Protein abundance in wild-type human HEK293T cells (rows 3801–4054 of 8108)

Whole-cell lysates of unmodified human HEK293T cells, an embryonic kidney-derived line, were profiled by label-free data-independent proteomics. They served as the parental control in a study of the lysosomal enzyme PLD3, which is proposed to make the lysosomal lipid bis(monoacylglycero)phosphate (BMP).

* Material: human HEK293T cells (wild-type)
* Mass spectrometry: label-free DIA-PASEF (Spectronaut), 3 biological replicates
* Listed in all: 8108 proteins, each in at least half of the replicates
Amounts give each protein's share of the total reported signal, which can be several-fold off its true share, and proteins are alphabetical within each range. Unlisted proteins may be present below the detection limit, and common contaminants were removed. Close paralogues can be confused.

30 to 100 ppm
* ABLIM1 – Actin-binding LIM protein 1
* ACAD11 – Acyl-CoA dehydrogenase family member 11
* ACAP2 – Arf-GAP with coiled-coil, ANK repeat and PH domain-containing protein 2
* ADAT2 – tRNA-specific adenosine deaminase 2
* AFG2A – ATPase family gene 2 protein homolog A
* AGO1 – Protein argonaute-1
* AHCYL2 – Adenosylhomocysteinase 3
* AIDA – Axin interactor, dorsalization-associated protein
* AKAP17A – A-kinase anchor protein 17A
* AKT1 – RAC-alpha serine/threonine-protein kinase
* ANAPC16 – Anaphase-promoting complex subunit 16
* ANK2 – Ankyrin 2
* ANKZF1 – tRNA endonuclease ANKZF1
* APBB1 – Amyloid beta precursor protein binding family B member 1
* APMAP – Adipocyte plasma membrane-associated protein
* APTX – Aprataxin
* ARFGAP2 – ADP-ribosylation factor GTPase-activating protein 2
* ARHGEF12 – Rho guanine nucleotide exchange factor 12
* ARL6IP4 – ADP-ribosylation factor-like protein 6-interacting protein 4
* ARPC1B – Actin-related protein 2/3 complex subunit 1B
* ARPC5 – Actin-related protein 2/3 complex subunit 5
* AS3MT – Arsenite methyltransferase
* ASPM – Abnormal spindle-like microcephaly-associated protein
* ATG12 – Ubiquitin-like protein ATG12
* ATG5 – Autophagy protein 5
* ATM – Serine-protein kinase ATM
* ATP6 – ATP synthase subunit a
* B7Z5V6 – cDNA FLJ57046, highly similar to Lysosomal alpha-glucosidase
* BASP1 – Brain acid soluble protein 1
* BCAM – Basal cell adhesion molecule
* BICD2 – Protein bicaudal D homolog 2
* BNIP1 – Vesicle transport protein SEC20
* BRIP1 – Fanconi anemia group J protein
* C2orf49 – Ashwin
* CACUL1 – CDK2-associated and cullin domain-containing protein 1
* CAMSAP2 – Calmodulin-regulated spectrin-associated protein 2
* CCDC50 – Coiled-coil domain-containing protein 50
* CCDC85C – Coiled-coil domain-containing protein 85C
* CDCA5 – Sororin
* CDK2AP1 – Cyclin-dependent kinase 2-associated protein 1
* CENPM – Centromere protein M
* CENPX – Centromere protein X
* CEP41 – Centrosomal protein of 41 kDa
* CEP85 – Centrosomal protein of 85 kDa
* CHD1 – Chromodomain-helicase-DNA-binding protein 1
* CHD2 – Chromodomain-helicase-DNA-binding protein 2
* CHMP6 – Charged multivesicular body protein 6
* CHP1 – Calcineurin B homologous protein 1
* CISD1 – CDGSH iron-sulfur domain-containing protein 1
* CNPY3 – Protein canopy homolog 3
* COMMD10 – COMM domain-containing protein 10
* COMMD9 – COMM domain-containing protein 9
* COPRS – Coordinator of PRMT5 and differentiation stimulator
* COQ8B – Atypical kinase COQ8B, mitochondrial
* CTU1 – Cytoplasmic tRNA 2-thiolation protein 1
* CYB5R1 – NADH-cytochrome b5 reductase 1
* CYB5R4 – Cytochrome b5 reductase 4
* D2HGDH – D-2-hydroxyglutarate dehydrogenase, mitochondrial
* DAGLB – Diacylglycerol lipase-beta
* DAXX – Death domain-associated protein 6
* DCTN3 – Dynactin subunit 3
* DIAPH3 – Protein diaphanous homolog 3
* DNAAF2 – Protein kintoun
* DNAJB4 – DnaJ homolog subfamily B member 4
* DOCK11 – Dedicator of cytokinesis protein 11
* DPCD – Protein DPCD
* DUSP11 – RNA/RNP complex-1-interacting phosphatase
* DVL2 – Segment polarity protein dishevelled homolog DVL-2
* EEF2K – Eukaryotic elongation factor 2 kinase
* EIF2AK4 – eIF-2-alpha kinase GCN2
* ELMOD2 – ELMO domain-containing protein 2
* ENGASE – Cytosolic endo-beta-N-acetylglucosaminidase
* ENOSF1 – Mitochondrial enolase superfamily member 1
* ENY2 – Transcription and mRNA export factor ENY2
* EPB41L5 – Band 4.1-like protein 5
* ERLIN1 – Erlin-1
* ESS2 – Splicing factor ESS-2 homolog
* ETNK1 – Ethanolamine kinase 1
* FAM136A – Protein FAM136A
* FAM91A1 – Protein FAM91A1
* FDX1 – Adrenodoxin, mitochondrial
* FIBP – Acidic fibroblast growth factor intracellular-binding protein
* FSD1 – Fibronectin type III and SPRY domain-containing protein 1
* GIT1 – ARF GTPase-activating protein GIT1
* GLG1 – Golgi apparatus protein 1
* GOLGA3 – Golgin subfamily A member 3
* GOLGA7 – Golgin subfamily A member 7
* GOLPH3L – Golgi phosphoprotein 3-like
* GOPC – Golgi-associated PDZ and coiled-coil motif-containing protein
* GPSM1 – G-protein-signaling modulator 1
* H1-0 – Histone H1.0
* HAUS3 – HAUS augmin-like complex subunit 3
* hCG_28765 – HCG28765, isoform CRA_b
* HDAC6 – Protein deacetylase HDAC6
* HLCS – Biotin--protein ligase
* HPS6 – BLOC-2 complex member HPS6
* HSBP1 – Heat shock factor-binding protein 1
* HSDL1 – Inactive hydroxysteroid dehydrogenase-like protein 1
* IGBP1 – Immunoglobulin-binding protein 1
* IGF2R – Cation-independent mannose-6-phosphate receptor
* INTS2 – Integrator complex subunit 2, isoform CRA_a
* INTS4 – Integrator complex subunit 4
* IRF2BPL – Probable E3 ubiquitin-protein ligase IRF2BPL
* KEAP1 – Kelch-like ECH-associated protein 1
* KIAA1671 – Uncharacterized protein KIAA1671
* KIF14 – Kinesin-like protein KIF14
* KIF3A – Kinesin-like protein KIF3A
* KLC4 – Kinesin light chain 4
* LDB1 – LIM domain-binding protein 1
* LDLRAP1 – Low density lipoprotein receptor adapter protein 1
* LLPH – Protein LLP homolog
* LPCAT1 – Lysophosphatidylcholine acyltransferase 1
* LRRC8A – Volume-regulated anion channel subunit LRRC8A
* LYRM4 – LYR motif-containing protein 4
* MAP3K20 – Mitogen-activated protein kinase kinase kinase 20
* MCAM – Cell surface glycoprotein MUC18
* MEN1 – Menin
* MFN2 – Mitofusin-2
* MINPP1 – Multiple inositol polyphosphate phosphatase 1
* MIS12 – Protein MIS12 homolog
* MRPL13 – Large ribosomal subunit protein uL13m
* MRPL51 – Large ribosomal subunit protein mL51
* MTERF3 – Transcription termination factor 3, mitochondrial
* MTMR1 – Phosphatidylinositol-3-phosphate phosphatase MTMR1
* MTMR9 – Myotubularin-related protein 9
* MZT2B – Mitotic-spindle organizing protein 2B
* NANP – N-acylneuraminate-9-phosphatase
* ND1 – NADH-ubiquinone oxidoreductase chain 1
* NDUFAF5 – Arginine-hydroxylase NDUFAF5, mitochondrial
* NDUFAF7 – Protein arginine methyltransferase NDUFAF7, mitochondrial
* NDUFB3 – NADH dehydrogenase [ubiquinone] 1 beta subcomplex subunit 3
* NDUFB5 – NADH dehydrogenase [ubiquinone] 1 beta subcomplex subunit 5, mitochondrial
* NDUFB8 – NADH dehydrogenase [ubiquinone] 1 beta subcomplex subunit 8, mitochondrial
* NFYB – Nuclear transcription factor Y subunit beta
* NIPBL – Nipped-B-like protein
* NR2C2AP – Nuclear receptor 2C2-associated protein
* NRF1 – Nuclear respiratory factor 1
* NUBPL – Iron-sulfur cluster transfer protein NUBPL
* NUF2 – Kinetochore protein Nuf2
* NUP210 – Nuclear pore membrane glycoprotein 210
* OBI1 – ORC ubiquitin ligase 1
* P4HA2 – Prolyl 4-hydroxylase subunit alpha-2
* PALLD – Palladin
* PAPOLG – Poly(A) polymerase gamma
* PAPSS2 – Bifunctional 3'-phosphoadenosine 5'-phosphosulfate synthase 2
* PBLD – Phenazine biosynthesis-like domain-containing protein
* PCIF1 – mRNA (2'-O-methyladenosine-N(6)-)-methyltransferase
* PDCD2 – Programmed cell death protein 2
* PHACTR4 – Phosphatase and actin regulator 4
* PIAS1 – E3 SUMO-protein ligase PIAS1
* PIK3R2 – Phosphoinositide-3-kinase, regulatory subunit 2 (P85 beta), isoform CRA_a
* PIP4K2A – Phosphatidylinositol 5-phosphate 4-kinase type-2 alpha
* PIP5K1A – Phosphatidylinositol 4-phosphate 5-kinase type-1 alpha
* PKN3 – Serine/threonine-protein kinase N3
* PLCG2 – 1-phosphatidylinositol 4,5-bisphosphate phosphodiesterase gamma-2
* PLEKHA5 – Pleckstrin homology domain-containing family A member 5
* POGLUT2 – Protein O-glucosyltransferase 2
* PPCS – Phosphopantothenate--cysteine ligase
* PPM1E – Protein phosphatase 1E
* PRKD1 – Serine/threonine-protein kinase D1
* PRKD3 – Serine/threonine-protein kinase D3
* PRMT9 – Protein arginine N-methyltransferase 9
* PUM2 – Pumilio homolog 2
* PURB – Transcriptional regulator protein Pur-beta
* PUS7L – Pseudouridylate synthase PUS7L
* PXN – Paxillin
* Q5U0E4 – Cellular tumor antigen p53
* RAB5A – Ras-related protein Rab-5A
* RAD51AP1 – RAD51-associated protein 1
* RAD51C – DNA repair protein RAD51 homolog 3
* RALGAPA1 – Ral GTPase activating protein catalytic subunit alpha 1
* RANBP6 – Ran-binding protein 6
* RAPGEF6 – Rap guanine nucleotide exchange factor 6
* RC3H2 – Roquin-2
* RCOR3 – REST corepressor 3
* RECQL4 – ATP-dependent DNA helicase Q4
* RFLNB – Refilin-B
* RIOK3 – Serine/threonine-protein kinase RIO3
* RNF14 – E3 ubiquitin-protein ligase RNF14
* RP2 – Protein XRP2
* RPF1 – Ribosome production factor 1
* RSAD1 – Radical S-adenosyl methionine domain-containing protein 1, mitochondrial
* RUFY3 – Protein RUFY3
* SAP30 – Histone deacetylase complex subunit SAP30
* SCO2 – Protein SCO2 homolog, mitochondrial
* SDHAF4 – Succinate dehydrogenase assembly factor 4, mitochondrial
* SEC14L2 – SEC14-like protein 2
* SEPT3 – Septin 3, isoform CRA_b
* SEPTIN5 – Septin-5
* SERPINB9 – Serpin B9
* SETD2 – Histone-lysine N-methyltransferase SETD2
* SH3GL3 – Endophilin-A3
* SLC1A3 – Excitatory amino acid transporter 1
* SLC25A24 – Mitochondrial adenyl nucleotide antiporter SLC25A24
* SLIT2 – Slit homolog 2 protein
* SMAP1 – Stromal membrane-associated protein 1
* SMC6 – Structural maintenance of chromosomes 6
* SPAST – Spastin
* SPATS2 – Spermatogenesis-associated serine-rich protein 2
* SPINDOC – Spindlin interactor and repressor of chromatin-binding protein
* SRXN1 – Sulfiredoxin-1
* STIM1 – Stromal interaction molecule 1
* STK11 – Serine/threonine-protein kinase STK11
* STK38 – Serine/threonine-protein kinase 38
* SUGP1 – SURP and G-patch domain-containing protein 1
* SUPT20H – Transcription factor SPT20 homolog
* SYNE2 – Nesprin-2
* SYNRG – Synergin gamma
* TADA3 – Transcriptional adapter 3
* TAF4 – Transcription initiation factor TFIID subunit 4
* TAF8 – Transcription initiation factor TFIID subunit 8
* TANGO6 – Transport and Golgi organization protein 6 homolog
* TAX1BP3 – Tax1-binding protein 3
* TBL2 – Transducin beta-like protein 2
* TCP11L1 – T-complex protein 11-like protein 1
* THADA – tRNA (32-2'-O)-methyltransferase regulator THADA
* THG1L – Probable tRNA(His) guanylyltransferase
* THYN1 – Thymocyte nuclear protein 1
* TIMMDC1 – Complex I assembly factor TIMMDC1, mitochondrial
* TMOD1 – Tropomodulin-1
* TNIP1 – TNFAIP3-interacting protein 1
* TOM1L1 – TOM1-like protein 1
* TOMM20 – Mitochondrial import receptor subunit TOM20 homolog
* TPX2 – Targeting protein for Xklp2
* TRIM26 – Tripartite motif-containing protein 26
* TRIO – Triple functional domain protein
* TSEN54 – tRNA-splicing endonuclease subunit Sen54
* TSR2 – Pre-rRNA-processing protein TSR2 homolog
* TSSC4 – U5 small nuclear ribonucleoprotein TSSC4
* TTC33 – Tetratricopeptide repeat protein 33
* TUBGCP4 – Gamma-tubulin complex component 4
* TXNL4A – Thioredoxin-like protein 4A
* UCKL1 – Uridine-cytidine kinase-like 1
* ULK3 – Serine/threonine-protein kinase ULK3
* UNC13B – Protein unc-13 homolog B
* USP34 – Ubiquitin carboxyl-terminal hydrolase 34
* VHL – von Hippel-Lindau disease tumor suppressor
* VPS16 – Vacuolar protein sorting-associated protein 16 homolog
* VPS37A – Vacuolar protein sorting-associated protein 37A
* VPS37C – Vacuolar protein sorting-associated protein 37C
* VTI1B – Vesicle transport through interaction with t-SNAREs homolog 1B
* WAC – WW domain-containing adapter protein with coiled-coil
* WDR54 – WD repeat-containing protein 54
* WDR6 – tRNA (34-2'-O)-methyltransferase regulator WDR6
* WDR73 – Integrator complex assembly factor WDR73
* WDSUB1 – WD repeat, SAM and U-box domain-containing protein 1
* WIZ – WIZ zinc finger
* WNK2 – Serine/threonine-protein kinase WNK2
* XRN1 – 5'-3' exoribonuclease 1
* YIF1A – Protein YIF1A
* ZMYM2 – Zinc finger MYM-type protein 2
* ZNF687 – Zinc finger protein 687
* ZNF830 – Zinc finger protein 830
* ZZZ3 – ZZ-type zinc finger-containing protein 3